== POU5F1B-HA interaction partners in human HT29 colorectal cancer cells by anti-HA affinity purification ==

POU5F1B is a hominid-restricted retrogene related to the OCT4 transcription factor. In colorectal cancer it can be switched on by a primate-specific endogenous retroviral promoter, and the study describes the protein as enriched at membranes rather than in the nucleus. HT29 cells carrying a doxycycline-inducible HA-tagged POU5F1B or a GFP control were induced and lysed. The lysates were treated with the cleavable crosslinker DSP, and proteins captured on anti-HA beads were compared between the POU5F1B and GFP cells.

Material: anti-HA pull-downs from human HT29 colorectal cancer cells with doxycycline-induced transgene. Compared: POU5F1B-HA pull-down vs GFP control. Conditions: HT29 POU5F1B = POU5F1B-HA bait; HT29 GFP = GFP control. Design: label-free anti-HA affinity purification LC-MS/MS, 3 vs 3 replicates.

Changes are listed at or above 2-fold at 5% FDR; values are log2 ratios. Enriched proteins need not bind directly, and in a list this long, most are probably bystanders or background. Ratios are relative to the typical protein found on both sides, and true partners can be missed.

Of 2615 proteins compared, 146 were enriched.

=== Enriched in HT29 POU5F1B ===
IQGAP3 (Ras GTPase-activating-like protein IQGAP3): +4.1; SORL1 (Sortilin-related receptor): +3.8; CEMIP (Cell migration-inducing and hyaluronan-binding protein): +3.7; VBP1 (Prefoldin subunit 3): +2.7; PFDN4 (Prefoldin subunit 4): +2.5; PFDN5 (Prefoldin subunit 5): +2.4; PFDN1 (Prefoldin subunit 1): +2.3; STIP1 (Stress-induced-phosphoprotein 1): +2.2; SLC27A3 (Long-chain fatty acid transport protein 3): +2.2; DNAJA1 (DnaJ homolog subfamily A member 1): +2.1; FKBP5 (Peptidyl-prolyl cis-trans isomerase FKBP5): +2.1; LPCAT4 (Lysophospholipid acyltransferase LPCAT4): +2.0; AAAS (Aladin): +2.0; DNAJA2 (DnaJ homolog subfamily A member 2): +2.0; TOR4A (Torsin-4A): +2.0; TMEM126A (Transmembrane protein 126A): +2.0; FAT1 (Protocadherin Fat 1): +2.0; DNAJB12 (DnaJ homolog subfamily B member 12): +1.9; AIFM1 (Apoptosis-inducing factor 1, mitochondrial): +1.9; HOOK2 (Protein Hook homolog 2): +1.9; DTX3L (E3 ubiquitin-protein ligase DTX3L): +1.8; SLC39A7 (Zinc transporter SLC39A7): +1.8.
HKDC1 (Hexokinase HKDC1): +1.7; PFDN2 (Prefoldin subunit 2): +1.7; PFDN6 (Prefoldin subunit 6): +1.7; FANCI (Fanconi anemia group I protein): +1.7; GGCX (Vitamin K-dependent gamma-carboxylase): +1.7; CYB5R1 (NADH-cytochrome b5 reductase 1): +1.7; TIMM8B (Mitochondrial import inner membrane translocase subunit Tim8 B): +1.7; STK39 (STE20/SPS1-related proline-alanine-rich protein kinase): +1.6; MYO1B (Unconventional myosin-Ib): +1.6; ABCB6 (ATP-binding cassette sub-family B member 6): +1.6; CNNM3 (Metal transporter CNNM3): +1.6; GBF1 (Golgi-specific brefeldin A-resistance guanine nucleotide exchange factor 1): +1.6; OTULIN (Ubiquitin thioesterase otulin): +1.6; CDK2 (Cyclin-dependent kinase 2): +1.5; PHLDA2 (Pleckstrin homology-like domain family A member 2): +1.5; MAN1B1 (Endoplasmic reticulum mannosyl-oligosaccharide 1,2-alpha-mannosidase): +1.5; TTI1 (TELO2-interacting protein 1 homolog): +1.5; PTPN6 (Tyrosine-protein phosphatase non-receptor type 6): +1.5; RDH13 (Retinol dehydrogenase 13): +1.5; ERBB2 (Receptor tyrosine-protein kinase erbB-2): +1.4; TCAF1 (TRPM8 channel-associated factor 1): +1.4; MAIP1 (m-AAA protease-interacting protein 1, mitochondrial): +1.4.
TIMM13 (Mitochondrial import inner membrane translocase subunit Tim13): +1.4; HSPD1 (60 kDa heat shock protein, mitochondrial): +1.4; ARAF (Serine/threonine-protein kinase A-Raf): +1.4; POLR1A (DNA-directed RNA polymerase I subunit RPA1): +1.4; HSP90AA1 (Heat shock protein HSP 90-alpha): +1.4; ABCC1 (Multidrug resistance-associated protein 1): +1.4; MYO9B (Unconventional myosin-IXb): +1.4; LARS2 (Leucine--tRNA ligase, mitochondrial): +1.3; CUL2 (Cullin-2): +1.3; HSPA2 (Heat shock-related 70 kDa protein 2): +1.3; RCN2 (Reticulocalbin-2): +1.3; DNAAF5 (Dynein axonemal assembly factor 5): +1.3; DAD1 (Dolichyl-diphosphooligosaccharide--protein glycosyltransferase subunit DAD1): +1.3; ACSL4 (Long-chain-fatty-acid--CoA ligase 4): +1.3; AIP (AH receptor-interacting protein): +1.3; UGT1A6 (UDP-glucuronosyltransferase 1A6): +1.3; STIM1 (Stromal interaction molecule 1): +1.3; CUL4B (Cullin-4B): +1.3; PTGES3 (Prostaglandin E synthase 3): +1.3; HMOX2 (Heme oxygenase 2): +1.3; HPS6 (BLOC-2 complex member HPS6): +1.3; TNS4 (Tensin-4): +1.2.
BPTF (Nucleosome-remodeling factor subunit BPTF): +1.2; ERP44 (Endoplasmic reticulum resident protein 44): +1.2; FAR1 (Fatty acyl-CoA reductase 1): +1.2; RFC1 (Replication factor C subunit 1): +1.2; HIP1R (Huntingtin-interacting protein 1-related protein): +1.2; HSP90AB2P (Putative heat shock protein HSP 90-beta 2): +1.2; EBP (3-beta-hydroxysteroid-Delta(8),Delta(7)-isomerase): +1.2; WRNIP1 (ATPase WRNIP1): +1.2; LARP4 (La-related protein 4): +1.2; RAC1 (Ras-related C3 botulinum toxin substrate 1): +1.2; HLA-C (HLA class I histocompatibility antigen, C alpha chain): +1.2; DPM1 (Dolichol-phosphate mannosyltransferase subunit 1): +1.2; CUX1 (Protein CASP): +1.2; ANKHD1 (Ankyrin repeat and KH domain-containing protein 1): +1.2; ERAP1 (Endoplasmic reticulum aminopeptidase 1): +1.2; ERAL1 (GTPase Era, mitochondrial): +1.2; RBFOX2 (RNA binding protein fox-1 homolog 2): +1.2; SPTLC1 (Serine palmitoyltransferase 1): +1.2; FUT4 (Alpha-(1,3)-fucosyltransferase 4): +1.2; ZNF622 (Cytoplasmic 60S subunit biogenesis factor ZNF622): +1.1; TMX1 (Thioredoxin-related transmembrane protein 1): +1.1; SPTLC2 (Serine palmitoyltransferase 2): +1.1.
APOL2 (Apolipoprotein L2): +1.1; GALK1 (Galactokinase): +1.1; PRKAA1 (5'-AMP-activated protein kinase catalytic subunit alpha-1): +1.1; HLA-A (HLA class I histocompatibility antigen, A alpha chain): +1.1; UBXN4 (UBX domain-containing protein 4): +1.1; SUMF2 (Inactive C-alpha-formylglycine-generating enzyme 2): +1.1; UMPS (Uridine 5'-monophosphate synthase): +1.1; DNAJA3 (DnaJ homolog subfamily A member 3, mitochondrial): +1.1; DHCR24 (Delta(24)-sterol reductase): +1.1; EIF4G3 (Eukaryotic translation initiation factor 4 gamma 3): +1.1; PARD3 (Partitioning defective 3 homolog): +1.1; NDRG3 (Protein NDRG3): +1.1; QNG1 (Queuosine 5'-phosphate N-glycosylase/hydrolase): +1.1; HGH1 (Protein HGH1 homolog): +1.1; SLC27A4 (Long-chain fatty acid transport protein 4): +1.1; TARS2 (Threonine--tRNA ligase, mitochondrial): +1.1; PKP2 (Plakophilin-2): +1.1; IRAK1 (Interleukin-1 receptor-associated kinase 1): +1.1; SLC25A22 (Mitochondrial glutamate carrier 1): +1.1; MGMT (Methylated-DNA--protein-cysteine methyltransferase): +1.1; RPS6KA4 (Ribosomal protein S6 kinase alpha-4): +1.0; NSUN5 (28S rRNA (cytosine-C(5))-methyltransferase): +1.0.
RANBP2 (E3 SUMO-protein ligase RanBP2): +1.0; SEL1L (Protein sel-1 homolog 1): +1.0; HSPA8 (Heat shock protein family A (Hsp70) member 8): +1.0; TMT1B (Thiol S-methyltransferase TMT1B): +1.0; ABCF3 (ATP-binding cassette sub-family F member 3): +1.0; CLPTM1L (Lipid scramblase CLPTM1L): +1.0; PLAA (Phospholipase A-2-activating protein): +1.0; SSR1 (Translocon-associated protein subunit alpha): +1.0; GRB7 (Growth factor receptor-bound protein 7): +1.0; UBR5 (E3 ubiquitin-protein ligase UBR5): +1.0; SUGT1 (Protein SGT1 homolog): +1.0.

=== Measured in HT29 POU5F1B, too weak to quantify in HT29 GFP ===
POU5F1B (POU domain, class 5, transcription factor 1B): 3/3 replicates; HSPA6 (Heat shock 70 kDa protein 6): 3/3 replicates; MLF2 (Myeloid leukemia factor 2): 3/3 replicates; NDUFA4 (Cytochrome c oxidase subunit NDUFA4): 3/3 replicates; CTSB (Cathepsin B): 3/3 replicates; DDX52 (Probable ATP-dependent RNA helicase DDX52): 3/3 replicates; HLA-B (HLA class I histocompatibility antigen, B alpha chain): 3/3 replicates; USP11 (Ubiquitin carboxyl-terminal hydrolase 11): 3/3 replicates; AKAP1 (A-kinase anchor protein 1, mitochondrial): 3/3 replicates; FLAD1 (FAD synthase): 3/3 replicates; PPP6R1 (Serine/threonine-protein phosphatase 6 regulatory subunit 1): 3/3 replicates; DHRS3 (Short-chain dehydrogenase/reductase 3): 3/3 replicates; PALD1 (Paladin): 3/3 replicates; ZMYM2 (Zinc finger MYM-type protein 2): 3/3 replicates; MLST8 (Target of rapamycin complex subunit LST8): 3/3 replicates; ETV6 (Transcription factor ETV6): 3/3 replicates; CISD3 (CDGSH iron-sulfur domain-containing protein 3, mitochondrial): 3/3 replicates; CHPF (Chondroitin sulfate synthase 2): 3/3 replicates; SUMO1/SUMO1P1 (Small ubiquitin-related modifier 1): 3/3 replicates; PISD (Phosphatidylserine decarboxylase proenzyme, mitochondrial): 3/3 replicates; MST1R (Macrophage-stimulating protein receptor): 3/3 replicates; INTS11 (Integrator complex subunit 11): 3/3 replicates; MMGT1 (ER membrane protein complex subunit 5): 3/3 replicates; ITM2C (Integral membrane protein 2C): 3/3 replicates; CYP2S1 (Cytochrome P450 2S1): 3/3 replicates.

Several proteins that the study links to signalling are among the enriched proteins, including the receptor kinase ERBB2, its known interactor SORL1, CEMIP, FKBP5 and LPCAT4. All six prefoldin subunits (PFDN1, PFDN2, PFDN4, PFDN5, PFDN6 and VBP1) are also enriched, together with the chaperones DNAJA1, DNAJA2, STIP1 and HSPA6, which often reflects folding machinery engaging an overexpressed bait. Because lysates were crosslinked before capture, some enriched proteins may be indirect or nearby partners rather than direct binders. The three replicates per condition are technical repeats from a single cell line, not independent biological samples.